Drosophila melanogaster Uncharacterized protein, isoform A (Snrk)

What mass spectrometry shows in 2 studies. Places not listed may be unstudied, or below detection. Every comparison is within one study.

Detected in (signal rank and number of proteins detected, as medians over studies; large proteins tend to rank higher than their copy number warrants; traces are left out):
- prepupa	rank 1000 of 6900 (1 study)
- larva	rank 1000 of 5000 (1 study)
- head	rank 2400 of 5300 (1 study)